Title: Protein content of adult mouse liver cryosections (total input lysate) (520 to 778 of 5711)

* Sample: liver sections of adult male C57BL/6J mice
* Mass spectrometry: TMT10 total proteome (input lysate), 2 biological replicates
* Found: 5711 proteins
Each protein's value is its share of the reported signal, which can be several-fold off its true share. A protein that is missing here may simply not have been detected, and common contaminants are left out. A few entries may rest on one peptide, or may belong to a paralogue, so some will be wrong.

Ddx1 (ATP-dependent RNA helicase DDX1): 0.043%; Msra (Mitochondrial peptide methionine sulfoxide reductase): 0.043%; Ndufv1 (NADH dehydrogenase [ubiquinone] flavoprotein 1, mitochondrial): 0.043%; Mtarc1 (Mitochondrial amidoxime-reducing component 1): 0.043%; Ddx46 (Probable ATP-dependent RNA helicase DDX46): 0.043%; Fgb (Fibrinogen beta chain): 0.043%; Stard10 (PCTP-like protein): 0.043%; Gys2 (Glycogen [starch] synthase, liver): 0.043%; Gls2 (Glutaminase liver isoform, mitochondrial): 0.043%; Serpinc1 (Antithrombin-III): 0.043%; Pnp (Purine nucleoside phosphorylase): 0.042%.
Tjp2 (Tight junction protein 2): 0.042%; Nop58 (Nucleolar protein 58): 0.042%; Cap1 (Adenylyl cyclase-associated protein 1): 0.042%; Srpra (Signal recognition particle receptor subunit alpha): 0.042%; Kyat1 (Ccbl1 protein): 0.042%; Qars1 (Glutamine--tRNA ligase): 0.042%; Hao1 (Hydroxyacid oxidase 1): 0.042%; Itih4 (Inter alpha-trypsin inhibitor, heavy chain 4): 0.042%; Plg (Plasminogen): 0.042%; Mtarc2 (Mitochondrial amidoxime reducing component 2): 0.042%; Cyp3a11 (Cytochrome P450 3A11): 0.042%.
Myh11 (Myosin-11): 0.042%; Ckap5 (Cytoskeleton-associated protein 5): 0.042%; Hsph1 (Heat shock protein 105 kDa): 0.042%; Myo1c (Unconventional myosin-Ic): 0.042%; Stip1 (Stress-induced-phosphoprotein 1): 0.042%; Srp54 (Signal recognition particle subunit SRP54): 0.042%; Ppa1 (Inorganic pyrophosphatase): 0.042%; Cyb5a (Cytochrome b-5, isoform CRA_a): 0.041%; Arhgdia (Rho GDP-dissociation inhibitor 1): 0.041%; Acacb (Acetyl-CoA carboxylase 2): 0.041%; Kif13b (Protein Kif13b): 0.041%.
Hnrnpa3 (Heterogeneous nuclear ribonucleoprotein A3): 0.041%; Hmgcl (Hydroxymethylglutaryl-CoA lyase, mitochondrial): 0.041%; Opa1 (Dynamin-like GTPase OPA1, mitochondrial): 0.041%; Ap2a2 (AP-2 complex subunit alpha-2): 0.041%; Gatd3 (Glutamine amidotransferase-like class 1 domain-containing protein 3, mitochondrial): 0.041%; Psmd13 (26S proteasome non-ATPase regulatory subunit 13): 0.04%; Sec16b (Protein transport protein Sec16B): 0.04%; Xylb (Xylulose kinase): 0.04%; Tomm70 (Mitochondrial import receptor subunit TOM70): 0.04%; Tpm3 (Tropomyosin alpha-3 chain): 0.04%; Mlec (Malectin): 0.04%.
Slco1b2 (Solute carrier organic anion transporter family member): 0.04%; Acss2 (Acetyl-coenzyme A synthetase, cytoplasmic): 0.04%; Wdr1 (WD repeat-containing protein 1): 0.04%; Gfm1 (Elongation factor G, mitochondrial): 0.04%; Vps35 (Vacuolar protein sorting 35, isoform CRA_a): 0.04%; Clybl (Citramalyl-CoA lyase, mitochondrial): 0.04%; Rpl19 (Ribosomal protein L19): 0.04%; Anpep (Aminopeptidase N): 0.04%; Cyp8b1 (7-alpha-hydroxycholest-4-en-3-one 12-alpha-hydroxylase): 0.04%; Lcp1 (Plastin-2): 0.04%; Dhrs4 (Dehydrogenase/reductase SDR family member 4): 0.039%.
Kpnb1 (Importin subunit beta-1): 0.039%; Ppp2r1a (Serine/threonine-protein phosphatase 2A 65 kDa regulatory subunit A alpha isoform): 0.039%; Col6a1 (Collagen alpha-1(VI) chain): 0.039%; Nomo1 (BOS complex subunit NOMO1): 0.039%; Esd (S-formylglutathione hydrolase): 0.039%; Acot12 (Acyl-CoA thioesterase 12): 0.039%; Gsn (Gelsolin): 0.039%; Thnsl2 (Threonine synthase-like 2): 0.039%; Cmbl (Carboxymethylenebutenolidase homolog): 0.039%; Sars1 (Serine--tRNA ligase, cytoplasmic): 0.039%; Decr2 (2-4-dienoyl-Coenzyme A reductase 2, peroxisomal): 0.039%.
Smc3 (Structural maintenance of chromosomes protein): 0.039%; Eef1b (Elongation factor 1-beta): 0.038%; Cdc42bpb (Serine/threonine-protein kinase MRCK beta): 0.038%; Nat8f1 (Protein Nat8f1): 0.038%; Mybbp1a (MYB binding protein (P160) 1a, isoform CRA_b): 0.038%; Kynu (Kynureninase): 0.038%; Atp13a1 (Endoplasmic reticulum transmembrane helix translocase): 0.038%; Eif2s1 (Eukaryotic translation initiation factor 2 subunit 1): 0.038%; Mrc1 (Macrophage mannose receptor 1): 0.038%; Ppid (Peptidyl-prolyl cis-trans isomerase D): 0.038%; Pon1 (Serum paraoxonase/arylesterase 1): 0.038%.
Gm4952 (Glycine N-acyltransferase-like protein): 0.038%; Cndp2 (Cytosolic non-specific dipeptidase): 0.038%; Sgpl1 (Sphingosine-1-phosphate lyase 1): 0.038%; Isoc1 (Isochorismatase domain-containing protein 1): 0.038%; Phyh (Phytanoyl-CoA dioxygenase, peroxisomal): 0.038%; Macroh2a1 (Core histone macro-H2A.1): 0.038%; Pacsin2 (Protein kinase C and casein kinase substrate in neurons 2, isoform CRA_a): 0.037%; Msn (Moesin): 0.037%; Amacr (Alpha-methylacyl-CoA racemase): 0.037%; Gars1 (Glycine--tRNA ligase): 0.037%; Itpr1 (Inositol 1,4,5-trisphosphate-gated calcium channel ITPR1): 0.037%.
Surf4 (Surfeit gene 4, isoform CRA_a): 0.037%; Ctsz (Cathepsin Z): 0.037%; A1cf (APOBEC1 complementation factor): 0.037%; Erap1 (Endoplasmic reticulum aminopeptidase 1): 0.037%; Sacm1l (Phosphatidylinositol-3-phosphatase SAC1): 0.037%; Golgb1 (Protein Golgb1): 0.037%; Cyp2d9 (Cytochrome P450 2D9): 0.037%; Dhfr (Dihydrofolate reductase): 0.037%; Ces2g (Carboxylic ester hydrolase): 0.037%; Rpl34 (Large ribosomal subunit protein eL34): 0.037%; Snrnp70 (U1 small nuclear ribonucleoprotein 70 kDa): 0.037%.
Ctsd (Cathepsin D): 0.037%; Srp72 (Signal recognition particle subunit SRP72): 0.037%; Shmt2 (Serine hydroxymethyltransferase, mitochondrial): 0.037%; Egfr (Epidermal growth factor receptor): 0.037%; Prodh2 (Hydroxyproline dehydrogenase): 0.037%; Rnf213 (E3 ubiquitin-protein ligase RNF213): 0.036%; Psmd11 (26S proteasome non-ATPase regulatory subunit 11): 0.036%; Acad8 (Acyl-Coenzyme A dehydrogenase family, member 8): 0.036%; Pygm (Glycogen phosphorylase, muscle form): 0.036%; Yars (Tyrosine--tRNA ligase): 0.036%; Aacs (Acetoacetyl-CoA synthetase): 0.036%.
Hsd17b13 (17-beta-hydroxysteroid dehydrogenase 13): 0.036%; Eif3d (Eukaryotic translation initiation factor 3 subunit D): 0.036%; Myl2 (Myosin regulatory light chain 2, ventricular/cardiac muscle isoform): 0.036%; Gmps (GMP synthase [glutamine-hydrolyzing]): 0.036%; Snx5 (Sorting nexin-5): 0.036%; Psmc2 (26S proteasome regulatory subunit 7): 0.036%; Eppk1 (Epiplakin): 0.036%; Nadk2 (NAD kinase 2, mitochondrial): 0.036%; Ubtf (Nucleolar transcription factor 1): 0.036%; Abcb4 (Phosphatidylcholine translocator ABCB4): 0.036%; Matr3 (Matrin 3): 0.036%.
Top1 (DNA topoisomerase 1): 0.036%; C5 (Complement C5): 0.035%; Ndufa4 (Cytochrome c oxidase subunit NDUFA4): 0.035%; Snx2 (Sorting nexin-2): 0.035%; Adhfe1 (Hydroxyacid-oxoacid transhydrogenase, mitochondrial): 0.035%; Hspa4l (Heat shock 70 kDa protein 4L): 0.035%; Dhx15 (ATP-dependent RNA helicase DHX15): 0.035%; Hp (Haptoglobin): 0.035%; Lrba (Lipopolysaccharide-responsive and beige-like anchor protein): 0.035%; Lars1 (Leucine--tRNA ligase, cytoplasmic): 0.035%; Pclo (Protein piccolo): 0.035%.
Hagh (Hydroxyacyl glutathione hydrolase): 0.035%; Ggcx (Gamma-glutamyl carboxylase): 0.035%; Top2b (DNA topoisomerase 2-beta): 0.035%; Acadsb (Short/branched chain specific acyl-CoA dehydrogenase, mitochondrial): 0.035%; Jup (Junction plakoglobin): 0.035%; Ctnnd1 (Catenin delta-1): 0.035%; Rpl7 (Large ribosomal subunit protein uL30): 0.035%; Huwe1 (E3 ubiquitin-protein ligase HUWE1): 0.035%; Cd1d1 (Antigen-presenting glycoprotein CD1d1): 0.034%; Rps23 (Small ribosomal subunit protein uS12): 0.034%; Rbm39 (RNA-binding protein 39): 0.034%.
Gcdh (Glutaryl-CoA dehydrogenase, mitochondrial): 0.034%; Mov10 (Putative helicase MOV-10): 0.034%; Cobll1 (Cordon-bleu protein-like 1): 0.034%; Kars (Lysine--tRNA ligase): 0.034%; Rps12 (Small ribosomal subunit protein eS12): 0.034%; Nploc4 (Nuclear protein localization protein 4 homolog): 0.034%; Son (Protein SON): 0.034%; Zfp37 (Zinc finger protein 37): 0.034%; Bckdha (2-oxoisovalerate dehydrogenase subunit alpha, mitochondrial): 0.034%; Plaa (Phospholipase A-2-activating protein): 0.034%; Asgr1 (Asialoglycoprotein receptor 1): 0.034%.
Nono (Non-POU domain-containing octamer-binding protein): 0.034%; Afg3l2 (Mitochondrial inner membrane m-AAA protease component AFG3L2): 0.034%; Dst (Dystonin): 0.034%; Kif5b (Kinesin-1 heavy chain): 0.034%; Ndufs2 (NADH dehydrogenase [ubiquinone] iron-sulfur protein 2, mitochondrial): 0.034%; Gstk1 (Glutathione S-transferase kappa 1): 0.034%; Hnrnpk (Heterogeneous nuclear ribonucleoprotein K): 0.034%; Usp9x (Ubiquitin carboxyl-terminal hydrolase 9X): 0.034%; Letm1 (Mitochondrial proton/calcium exchanger protein): 0.034%; Rpl21 (Large ribosomal subunit protein eL21): 0.034%; Eefsec (Selenocysteine-specific elongation factor): 0.034%.
Fkbp8 (Peptidyl-prolyl cis-trans isomerase FKBP8): 0.034%; Igha (Protein Igha): 0.034%; Rock1 (Rho-associated protein kinase 1): 0.034%; Bzw1 (Basic leucine zipper and W2 domain-containing protein 1): 0.033%; Ethe1 (Persulfide dioxygenase ETHE1, mitochondrial): 0.033%; Rab1b (RAB1B, member RAS oncogene family, isoform CRA_c): 0.033%; Papss2 (Bifunctional 3'-phosphoadenosine 5'-phosphosulfate synthase 2): 0.033%; Pipox (Peroxisomal sarcosine oxidase): 0.033%; Ndufa10 (NADH dehydrogenase [ubiquinone] 1 alpha subcomplex subunit 10, mitochondrial): 0.033%; Hspe1 (10 kDa heat shock protein, mitochondrial): 0.033%; Rnh1 (Ribonuclease inhibitor): 0.033%.
Actn1 (Alpha actinin 1a): 0.033%; Fabp5 (Fatty acid-binding protein 5): 0.033%; Eif4a1 (Eukaryotic initiation factor 4A-I): 0.033%; Naga (Alpha-N-acetylgalactosaminidase): 0.033%; Gart (Trifunctional purine biosynthetic protein adenosine-3): 0.033%; Paics (Bifunctional phosphoribosylaminoimidazole carboxylase/phosphoribosylaminoimidazole succinocarboxamide synthetase): 0.033%; Cast (Calpastatin): 0.033%; Irgm1 (Immunity-related GTPase family M protein 1): 0.032%; Prrc1 (Protein PRRC1): 0.032%; Ppa2 (Inorganic pyrophosphatase 2, mitochondrial): 0.032%; Kng1 (Kininogen-1): 0.032%.
Gphn (Gephyrin): 0.032%; Hm13 (Signal peptide peptidase): 0.032%; Rpl12 (Large ribosomal subunit protein uL11): 0.032%; Mlycd (Malonyl-CoA decarboxylase, mitochondrial): 0.032%; Gdi2 (Rab GDP dissociation inhibitor beta): 0.032%; Anxa4 (Annexin A4): 0.032%; Psma4 (Proteasome subunit alpha type-4): 0.032%; Srrm2 (Serine/arginine repetitive matrix protein 2): 0.032%; Cpox (Oxygen-dependent coproporphyrinogen-III oxidase, mitochondrial): 0.032%; Ctsh (Cathepsin H, isoform CRA_a): 0.032%; Lactb2 (Endoribonuclease LACTB2): 0.032%.
Ap2m1 (AP-2 complex subunit mu): 0.032%; Sec23a (Protein transport protein Sec23A): 0.032%; Arfgap2 (ADP-ribosylation factor GTPase-activating protein 2): 0.032%; Coasy (Bifunctional coenzyme A synthase): 0.032%; Atp5f1e (ATP synthase F(1) complex subunit epsilon, mitochondrial): 0.032%; Cyp3a13 (Cytochrome P450 3A): 0.032%; Gpt2 (Alanine aminotransferase 2): 0.032%; Cars1 (Cysteine--tRNA ligase, cytoplasmic): 0.032%; Tdo2 (Tryptophan 2,3-dioxygenase): 0.032%; Dctn1 (Dynactin subunit 1): 0.031%; Gck (Hexokinase-4): 0.031%.
Col6a2 (Collagen alpha-2(VI) chain): 0.031%; Usp24 (Ubiquitin carboxyl-terminal hydrolase 24): 0.031%; Ces1g (Carboxylic ester hydrolase): 0.031%; Psmc4 (26S proteasome regulatory subunit 6B): 0.031%; Rps15a (40S ribosomal protein S15a): 0.031%; Supt5h (Transcription elongation factor SPT5): 0.031%; Eno3 (Beta-enolase): 0.031%; Plxnb2 (Plexin-B2): 0.031%; Atic (Bifunctional purine biosynthesis protein ATIC): 0.031%; Sfxn1 (Sideroflexin-1): 0.031%; Ahsa1 (Activator of 90 kDa heat shock protein ATPase homolog 1): 0.031%.
Copg1 (Coatomer subunit gamma-1): 0.031%; Eif3l (Eukaryotic translation initiation factor 3 subunit L): 0.031%; Hsd17b10 (3-hydroxyacyl-CoA dehydrogenase type-2): 0.031%; Pabpc1 (Polyadenylate-binding protein 1): 0.031%; Akr7a2 (Aflatoxin B1 aldehyde reductase member 2): 0.031%; Npepps (Puromycin-sensitive aminopeptidase): 0.031%; Agpat3 (1-acyl-sn-glycerol-3-phosphate acyltransferase gamma): 0.031%; Akr1c12 (Aldo-keto reductase a): 0.031%; Dnajb11 (DnaJ homolog subfamily B member 11): 0.031%; Fdx1 (Adrenodoxin, mitochondrial): 0.031%; Nipsnap2 (Protein NipSnap homolog 2): 0.031%.
Ak2 (Adenylate kinase 2, mitochondrial): 0.03%; Samm50 (Sorting and assembly machinery component 50 homolog): 0.03%; Pabpc4 (Polyadenylate-binding protein): 0.03%; Abcb7 (Iron-sulfur clusters transporter ABCB7, mitochondrial): 0.03%; Hnrnpll (Heterogeneous nuclear ribonucleoprotein L-like): 0.03%; Rpl35a (Large ribosomal subunit protein eL33): 0.03%; Gsdmd (Gasdermin-D): 0.03%; Rpl9 (Large ribosomal subunit protein uL6): 0.03%; Epb41l2 (Band 4.1-like protein 2): 0.03%; Man2a1 (Alpha-mannosidase 2): 0.03%; Wasf2 (Actin-binding protein WASF2): 0.03%.
Usp14 (Ubiquitin carboxyl-terminal hydrolase 14): 0.03%; Pdxk (Pyridoxal kinase): 0.03%; Psmc5 (26S proteasome regulatory subunit 8): 0.03%; H1-3 (Histone H1.3): 0.03%; Ctage5 (cTAGE family member 5): 0.03%; Gk (Glycerol kinase): 0.03%; Gm20547 (Protein Gm20547): 0.03%; Acsl6 (Long chain acyl-CoA synthetase 6 isoform 3): 0.03%; Eif4a2 (Eukaryotic initiation factor 4A-II): 0.03%; Tmem109 (Voltage-gated monoatomic cation channel TMEM109): 0.03%; Rpl32 (Large ribosomal subunit protein eL32): 0.03%.
Pigr (Polymeric immunoglobulin receptor): 0.03%; Acsf3 (Malonate--CoA ligase ACSF3, mitochondrial): 0.03%; H1-5 (Histone H1.5): 0.03%; Epb41 (Protein 4.1): 0.03%; Itih2 (Inter-alpha trypsin inhibitor, heavy chain 2): 0.03%; Pdhx (Pyruvate dehydrogenase protein X component, mitochondrial): 0.03%.